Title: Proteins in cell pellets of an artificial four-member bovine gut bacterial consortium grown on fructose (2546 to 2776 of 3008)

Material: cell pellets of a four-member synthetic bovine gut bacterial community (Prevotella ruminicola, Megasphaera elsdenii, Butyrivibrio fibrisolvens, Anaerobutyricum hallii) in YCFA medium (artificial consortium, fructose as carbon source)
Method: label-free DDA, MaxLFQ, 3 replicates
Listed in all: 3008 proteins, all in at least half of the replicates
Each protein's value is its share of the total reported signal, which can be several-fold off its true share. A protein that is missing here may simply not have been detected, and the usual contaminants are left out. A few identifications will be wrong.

Id	Protein name	Matched species	Share (ppm)
AVO73683.1	CBS domain-containing protein	Megasphaera elsdenii	19
SHI18432.1	ATPase components of ABC transporters with duplicated ATPase domains	Butyrivibrio fibrisolvens	19
AVO74016.1	hypothetical protein C6362_03115	Megasphaera elsdenii	19
SHJ06669.1	Helix-turn-helix domain-containing protein	Butyrivibrio fibrisolvens	19
WP_033151026.1	DNA helicase RecQ		19
SHI15569.1	hypothetical protein SAMN02745229_01718	Butyrivibrio fibrisolvens	19
WP_013064042.1	TonB-dependent receptor	Prevotella ruminicola	19
AVO75344.1	methylated-DNA--[protein]-cysteine S-methyltransferase	Megasphaera elsdenii	19
WP_013064549.1	ABC transporter ATP-binding protein		19
WP_013065131.1	TetR/AcrR family transcriptional regulator		19
SHI84609.1	chemotaxis protein methyltransferase CheR	Butyrivibrio fibrisolvens	19
SHI23289.1	3-methyladenine DNA glycosylase AlkD	Butyrivibrio fibrisolvens	19
SHH83645.1	polyphosphate kinase	Butyrivibrio fibrisolvens	19
SHI74693.1	DNA-binding response regulator, OmpR family, contains REC and winged-helix (wHTH) domain	Butyrivibrio fibrisolvens	19
SHI78345.1	Acetyltransferase (GNAT) family protein	Butyrivibrio fibrisolvens	19
SHH92857.1	hypothetical protein SAMN02745229_01197	Butyrivibrio fibrisolvens	19
WP_091861064.1	outer membrane protein assembly factor BamA		19
WP_013063291.1	tRNA (adenosine(37)-N6)-threonylcarbamoyltransferase complex dimerization subunit type 1 TsaB		18
SHH94060.1	hypothetical protein SAMN02745229_01248	Butyrivibrio fibrisolvens	18
WP_013064920.1	DUF58 domain-containing protein	Prevotella ruminicola	18
WP_013063926.1	nucleoside deaminase		18
SHH88049.1	diguanylate cyclase (GGDEF) domain-containing protein	Butyrivibrio fibrisolvens	18
SHI25975.1	TatD DNase family protein	Butyrivibrio fibrisolvens	18
SHI11761.1	hypothetical protein SAMN02745229_01521	Butyrivibrio fibrisolvens	18
WP_013063025.1	HEPN domain-containing protein		18
AVO73642.1	pyruvate kinase	Megasphaera elsdenii	18
SHI97964.1	putative ATPase	Butyrivibrio fibrisolvens	18
SHI25125.1	Protein N-acetyltransferase, RimJ/RimL family	Butyrivibrio fibrisolvens	18
SHJ06220.1	Murein DD-endopeptidase MepM and murein hydrolase activator NlpD, contain LysM domain	Butyrivibrio fibrisolvens	18
WP_013064044.1	HAD family phosphatase		18
SHI27903.1	Ribosomal protein S18 acetylase RimI	Butyrivibrio fibrisolvens	18
SHI11432.1	multiple sugar transport system substrate-binding protein	Butyrivibrio fibrisolvens	18
SHI29355.1	Ribosomal 50S subunit-recycling heat shock protein, contains S4 domain	Butyrivibrio fibrisolvens	18
WP_021907074.1	BMC domain-containing protein	Anaerobutyricum hallii	18
SHI51755.1	cell division protease FtsH	Butyrivibrio fibrisolvens	18
AVO74174.1	16S rRNA (guanine(527)-N(7))-methyltransferase RsmG	Megasphaera elsdenii	18
WP_013064814.1	biosynthetic arginine decarboxylase		18
SHI69680.1	LacI family transcriptional regulator, purine nucleotide synthesis repressor	Butyrivibrio fibrisolvens	18
AVO74008.1	thioesterase	Megasphaera elsdenii	18
SHI22517.1	hypothetical protein SAMN02745229_02196	Butyrivibrio fibrisolvens	18
SHI15275.1	hypothetical protein SAMN02745229_01689	Butyrivibrio fibrisolvens	18
SHI62840.1	hypothetical protein SAMN02745229_03375	Butyrivibrio fibrisolvens	18
SHH68707.1	exonuclease, DNA polymerase III, epsilon subunit family	Butyrivibrio fibrisolvens	18
SHH93959.1	Short-chain dehydrogenase	Butyrivibrio fibrisolvens	18
WP_013064029.1	dihydroxy-acid dehydratase	Prevotella ruminicola	18
SHI42288.1	oligopeptide transport system ATP-binding protein	Butyrivibrio fibrisolvens	18
SHI20489.1	Excinuclease ABC subunit B	Butyrivibrio fibrisolvens	18
AVO74776.1	radical SAM protein	Megasphaera elsdenii	18
SHI18782.1	hypothetical protein SAMN02745229_01973	Butyrivibrio fibrisolvens	18
WP_143040039.1	SusC/RagA family TonB-linked outer membrane protein	Prevotella ruminicola	18
SHH92879.1	Methyltransferase domain-containing protein	Butyrivibrio fibrisolvens	18
WP_041386202.1	glycoside hydrolase family 95 protein	Prevotella ruminicola	18
WP_013064566.1	glycoside hydrolase	Prevotella ruminicola	18
WP_021907702.1	Fe-S cluster assembly scaffold protein NifU		18
SHI27311.1	AraC family transcriptional regulator	Butyrivibrio fibrisolvens	18
WP_013065457.1	glycoside hydrolase family 92 protein	Prevotella ruminicola	17
SHH83731.1	hypothetical protein SAMN02745229_00947	Butyrivibrio fibrisolvens	17
WP_013065569.1	glyceraldehyde 3-phosphate reductase	Prevotella ruminicola	17
WP_041385510.1	MBL fold metallo-hydrolase	Prevotella ruminicola	17
SHI17648.1	raffinose/stachyose/melibiose transport system permease protein	Butyrivibrio fibrisolvens	17
AVO74809.1	YihA family ribosome biogenesis GTP-binding protein	Megasphaera elsdenii	17
WP_013063035.1	virulence protein	Prevotella ruminicola	17
AVO74535.1	RluA family pseudouridine synthase	Megasphaera elsdenii	17
SHH07160.1	Glycosyl hydrolase family 115	Butyrivibrio fibrisolvens	17
SHI29299.1	tRNA nucleotidyltransferase (CCA-adding enzyme)	Butyrivibrio fibrisolvens	17
WP_013063003.1	isoleucine--tRNA ligase	Prevotella ruminicola	17
SHI13362.1	His Kinase A (phospho-acceptor) domain-containing protein	Butyrivibrio fibrisolvens	17
AVO74802.1	acyl-CoA dehydrogenase	Megasphaera elsdenii	17
WP_013063469.1	L-rhamnose isomerase	Prevotella ruminicola	17
WP_049769056.1	TIR domain-containing protein	Prevotella ruminicola	17
WP_041385473.1	S9 family peptidase	Prevotella ruminicola	17
WP_139294819.1	thiamine phosphate synthase		17
WP_013063445.1	homoserine O-succinyltransferase		17
AVO74575.1	ribonuclease Y	Megasphaera elsdenii	17
AVO73841.1	RnfABCDGE type electron transport complex subunit D	Megasphaera elsdenii	17
WP_013065075.1	beta-galactosidase	Prevotella ruminicola	17
WP_041385674.1	carbamoyl-phosphate synthase (glutamine-hydrolyzing) large subunit	Prevotella ruminicola	17
SHI45841.1	hypothetical protein SAMN02745229_03113	Butyrivibrio fibrisolvens	17
AVO73919.1	DUF951 domain-containing protein	Megasphaera elsdenii	17
WP_013065465.1	ribonuclease Y		17
WP_013063066.1	RidA family protein	Prevotella ruminicola	17
AVO74680.1	hypothetical protein C6362_06915	Megasphaera elsdenii	17
SHH12339.1	beta-galactosidase	Butyrivibrio fibrisolvens	17
WP_013063685.1	ABC transporter ATP-binding protein		17
SHH68683.1	tRNA (cytidine/uridine-2'-O-)-methyltransferase	Butyrivibrio fibrisolvens	16
WP_005344640.1	30S ribosomal protein S9	Anaerobutyricum hallii	16
SHH87936.1	MutS domain V	Butyrivibrio fibrisolvens	16
SHI22243.1	hypothetical protein SAMN02745229_02162	Butyrivibrio fibrisolvens	16
WP_013065014.1	esterase	Prevotella ruminicola	16
WP_143040074.1	bifunctional UDP-3-O-[3-hydroxymyristoyl] N-acetylglucosamine deacetylase/3-hydroxyacyl-ACP dehydratase		16
WP_041385636.1	type I methionyl aminopeptidase		16
AVO74780.1	peptidase M16	Megasphaera elsdenii	16
AVO74594.1	homoserine dehydrogenase	Megasphaera elsdenii	16
SHI78720.1	protein of unknown function	Butyrivibrio fibrisolvens	16
WP_013065274.1	30S ribosomal protein S21		16
SHH68169.1	Hydrogenase maturation factor	Butyrivibrio fibrisolvens	16
SHI17771.1	diguanylate cyclase (GGDEF) domain-containing protein	Butyrivibrio fibrisolvens	16
WP_013064730.1	pyridoxal phosphate-dependent aminotransferase		16
SHI95495.1	amidophosphoribosyltransferase	Butyrivibrio fibrisolvens	16
AVO74746.1	hypothetical protein C6362_07290	Megasphaera elsdenii	16
WP_013064674.1	ribosome silencing factor		16
WP_074683928.1	TonB-dependent receptor	Prevotella ruminicola	16
WP_013065567.1	permease	Prevotella ruminicola	16
AVO74491.1	carbamoyl-phosphate synthase large subunit	Megasphaera elsdenii	16
WP_013064518.1	HU family DNA-binding protein		16
WP_013065354.1	16S rRNA (cytosine(1402)-N(4))-methyltransferase RsmH		16
AVO73564.1	translation initiation factor IF-2	Megasphaera elsdenii	16
SHH69073.1	putative multiple sugar transport system permease protein	Butyrivibrio fibrisolvens	16
SHH90958.1	hypothetical protein SAMN02745229_01171	Butyrivibrio fibrisolvens	16
AVO73940.1	type 1 glutamine amidotransferase	Megasphaera elsdenii	16
SHI66632.1	Diadenosine tetraphosphate (Ap4A) hydrolase	Butyrivibrio fibrisolvens	16
WP_013065015.1	histidinol-phosphate transaminase	Prevotella ruminicola	16
SHH94327.1	ribosomal protein S12 methylthiotransferase	Butyrivibrio fibrisolvens	16
AVO74225.1	oligopeptide transporter, OPT family	Megasphaera elsdenii	16
SHH58718.1	Muramoyltetrapeptide carboxypeptidase LdcA (peptidoglycan recycling)	Butyrivibrio fibrisolvens	16
WP_013065678.1	replicative DNA helicase		16
SHI95455.1	6-phosphofructokinase 1	Butyrivibrio fibrisolvens	15
SHH87959.1	ribonuclease HI	Butyrivibrio fibrisolvens	15
WP_013063896.1	LemA family protein	Prevotella ruminicola	15
AVO73599.1	CRISPR system precrRNA processing endoribonuclease RAMP protein Cas6	Megasphaera elsdenii	15
WP_041385890.1	leucine-rich repeat protein	Prevotella ruminicola	15
WP_013065675.1	pyridoxal phosphate-dependent aminotransferase	Prevotella ruminicola	15
WP_033151271.1	DUF4861 domain-containing protein		15
SHI15612.1	flagellum-specific ATP synthase	Butyrivibrio fibrisolvens	15
SHI29102.1	Uncharacterized membrane protein YesL	Butyrivibrio fibrisolvens	15
WP_013064560.1	histidine-type phosphatase	Prevotella ruminicola	15
SHI36521.1	Membrane protein implicated in regulation of membrane protease activity	Butyrivibrio fibrisolvens	15
WP_080517204.1	family 43 glycosylhydrolase	Prevotella ruminicola	15
SHI96669.1	hypothetical protein SAMN02745229_03905	Butyrivibrio fibrisolvens	15
WP_013065629.1	NADPH-dependent oxidoreductase	Prevotella ruminicola	15
WP_013063864.1	RagB/SusD family nutrient uptake outer membrane protein	Prevotella ruminicola	15
SHH83578.1	hypothetical protein SAMN02745229_00942	Butyrivibrio fibrisolvens	15
SHH90440.1	DNA-binding response regulator, OmpR family, contains REC and winged-helix (wHTH) domain	Butyrivibrio fibrisolvens	15
SHI90744.1	putative aldouronate transport system substrate-binding protein	Butyrivibrio fibrisolvens	15
WP_049769140.1	hypothetical protein	Prevotella ruminicola	15
SHI04700.1	zinc-ribbon domain-containing protein	Butyrivibrio fibrisolvens	15
WP_005347537.1	50S ribosomal protein L14		15
SHI02882.1	hypothetical protein SAMN02745229_01304	Butyrivibrio fibrisolvens	15
SHI80241.1	ABC-type Na+ efflux pump, permease component	Butyrivibrio fibrisolvens	15
WP_013064698.1	pyridoxal kinase-like protein		15
WP_013064908.1	50S ribosomal protein L2		15
SHI23355.1	putative HD superfamily hydrolase of NAD metabolism	Butyrivibrio fibrisolvens	14
AVO73513.1	YraN family protein	Megasphaera elsdenii	14
WP_013064185.1	50S ribosomal protein L35		14
AVO73536.1	YigZ family protein	Megasphaera elsdenii	14
WP_041386069.1	hypothetical protein	Prevotella ruminicola	14
SHI17792.1	arabinogalactan endo-1,4-beta-galactosidase	Butyrivibrio fibrisolvens	14
SHH44599.1	hypothetical protein SAMN02745229_00463	Butyrivibrio fibrisolvens	14
SHI11599.1	alpha-galactosidase	Butyrivibrio fibrisolvens	14
WP_013063374.1	tetratricopeptide repeat protein	Prevotella ruminicola	14
SHH88411.1	ABC-2 type transport system permease protein	Butyrivibrio fibrisolvens	14
WP_013063792.1	mannose-6-phosphate isomerase		14
SHI27334.1	uncharacterized protein SAMN02745229_02637	Butyrivibrio fibrisolvens	14
AVO73924.1	DNA-binding response regulator	Megasphaera elsdenii	14
SHI28444.1	Tetratricopeptide repeat-containing protein	Butyrivibrio fibrisolvens	14
SHI22509.1	PD-(D/E)XK nuclease superfamily protein	Butyrivibrio fibrisolvens	14
SHH48893.1	zinc-ribbon domain-containing protein	Butyrivibrio fibrisolvens	14
SHH88871.1	penicillin-binding protein 2	Butyrivibrio fibrisolvens	14
AVO74854.1	carboxymuconolactone decarboxylase family protein	Megasphaera elsdenii	14
WP_013064619.1	dihydropteroate synthase		14
SHI86986.1	fluoroquinolone transport system ATP-binding protein	Butyrivibrio fibrisolvens	14
SHI55427.1	hypothetical protein SAMN02745229_03262	Butyrivibrio fibrisolvens	14
SHI25472.1	Maltose-binding protein MalE	Butyrivibrio fibrisolvens	14
SHI72632.1	3-oxoacyl-[acyl-carrier protein] reductase	Butyrivibrio fibrisolvens	14
SHI99331.1	capsular exopolysaccharide family	Butyrivibrio fibrisolvens	14
SHI17479.1	hypothetical protein SAMN02745229_01859	Butyrivibrio fibrisolvens	14
SHI04682.1	c-di-AMP phosphodiesterase, consists of a GGDEF-like and DHH domains	Butyrivibrio fibrisolvens	14
WP_013065468.1	DMP19 family protein		13
WP_013064576.1	family 31 glycosyl hydrolase	Prevotella ruminicola	13
SHH55513.1	phosphatidylserine decarboxylase	Butyrivibrio fibrisolvens	13
SHH84140.1	DNA-binding transcriptional regulator, MarR family	Butyrivibrio fibrisolvens	13
AVO73732.1	efflux RND transporter periplasmic adaptor subunit	Megasphaera elsdenii	13
SHI28308.1	Glycosyltransferase, GT2 family	Butyrivibrio fibrisolvens	13
AVO75307.1	adenosylmethionine decarboxylase	Megasphaera elsdenii	13
SHJ13847.1	hypothetical protein SAMN02745229_04142, partial	Butyrivibrio fibrisolvens	13
WP_013065560.1	leucine--tRNA ligase		13
SHI28970.1	LytTr DNA-binding domain-containing protein	Butyrivibrio fibrisolvens	13
WP_013065702.1	sigma-54-dependent Fis family transcriptional regulator	Prevotella ruminicola	13
SHH45923.1	simple sugar transport system permease protein	Butyrivibrio fibrisolvens	13
SHI83075.1	hypothetical protein SAMN02745229_03708	Butyrivibrio fibrisolvens	13
SHH58089.1	O-Glycosyl hydrolase	Butyrivibrio fibrisolvens	13
SHI90369.1	serine/threonine protein kinase	Butyrivibrio fibrisolvens	13
AVO74606.1	hypothetical protein C6362_06515	Megasphaera elsdenii	13
SHI18838.1	adenosylcobinamide kinase /adenosylcobinamide-phosphate guanylyltransferase	Butyrivibrio fibrisolvens	13
SHI25278.1	hypothetical protein SAMN02745229_02425	Butyrivibrio fibrisolvens	13
SHH90350.1	hypothetical protein SAMN02745229_01142	Butyrivibrio fibrisolvens	13
WP_013065358.1	methyltransferase domain-containing protein		13
SHI18407.1	Sel1 repeat-containing protein	Butyrivibrio fibrisolvens	12
SHI20564.1	Acyl-ACP thioesterase	Butyrivibrio fibrisolvens	12
SHI27761.1	TolA-binding protein	Butyrivibrio fibrisolvens	12
SHI23280.1	diguanylate cyclase (GGDEF) domain-containing protein	Butyrivibrio fibrisolvens	12
WP_096240966.1	phosphoribosylaminoimidazolesuccinocarboxamide synthase	Anaerobutyricum hallii	12
WP_013063669.1	redoxin domain-containing protein	Prevotella ruminicola	12
SHI18751.1	alpha-galactosidase	Butyrivibrio fibrisolvens	12
ENO1	Enolase 1	Saccharomyces cerevisiae	12
AVO74765.1	GTP cyclohydrolase I FolE	Megasphaera elsdenii	12
SHI35109.1	hypothetical protein SAMN02745229_02947	Butyrivibrio fibrisolvens	12
WP_013063373.1	carbamoyl-phosphate synthase (glutamine-hydrolyzing) large subunit	Prevotella ruminicola	12
SHI12560.1	inner membrane protein	Butyrivibrio fibrisolvens	12
AVO73938.1	indole-3-glycerol phosphate synthase TrpC	Megasphaera elsdenii	12
WP_013065157.1	GntR family transcriptional regulator		12
WP_013063700.1	RagB/SusD family nutrient uptake outer membrane protein		12
WP_013064142.1	NTP transferase domain-containing protein	Prevotella ruminicola	12
SHI89940.1	hypothetical protein SAMN02745229_03802	Butyrivibrio fibrisolvens	12
WP_013065540.1	S-ribosylhomocysteine lyase		12
WP_013064006.1	NUDIX hydrolase		12
SHI91766.1	LytTr DNA-binding domain-containing protein	Butyrivibrio fibrisolvens	12
SHI56557.1	tRNA uridine 5-carboxymethylaminomethyl modification enzyme	Butyrivibrio fibrisolvens	12
WP_013064301.1	30S ribosome-binding factor RbfA		12
WP_013063326.1	cell division protein ZapA		12
WP_013063875.1	thymidine kinase		12
SHI28386.1	hypothetical protein SAMN02745229_02752	Butyrivibrio fibrisolvens	12
AVO74681.1	hemerythrin	Megasphaera elsdenii	12
WP_013064494.1	transcriptional regulator	Prevotella ruminicola	12
SHI16735.1	hypothetical protein SAMN02745229_01782	Butyrivibrio fibrisolvens	12
AVO75304.1	F420-0:Gamma-glutamyl ligase	Megasphaera elsdenii	11
WP_013064632.1	SusC/RagA family TonB-linked outer membrane protein	Prevotella ruminicola	11
WP_021907832.1	50S ribosomal protein L16		11
SHH04299.1	Ribosomal protein S18 acetylase RimI	Butyrivibrio fibrisolvens	11
WP_049769192.1	hypothetical protein	Prevotella ruminicola	11
WP_013063531.1	acetyltransferase	Prevotella ruminicola	11
SHI11623.1	small GTP-binding protein domain-containing protein	Butyrivibrio fibrisolvens	11
SHH67545.1	Anti-sigma regulatory factor (Ser/Thr protein kinase)	Butyrivibrio fibrisolvens	11
SHJ10780.1	hypothetical protein SAMN02745229_04107	Butyrivibrio fibrisolvens	11
SHI78240.1	hypothetical protein SAMN02745229_03617	Butyrivibrio fibrisolvens	11
SHH90867.1	hypothetical protein SAMN02745229_01167	Butyrivibrio fibrisolvens	11
AVO74409.1	fructose-bisphosphatase class III	Megasphaera elsdenii	11
SHI86908.1	hypothetical protein SAMN02745229_03760	Butyrivibrio fibrisolvens	11
SHI26295.1	hypothetical protein SAMN02745229_02552	Butyrivibrio fibrisolvens	11
SHH89588.1	EAL domain, c-di-GMP-specific phosphodiesterase class I (or its enzymatically inactive variant)	Butyrivibrio fibrisolvens	11
AVO74263.1	transcriptional regulator	Megasphaera elsdenii	11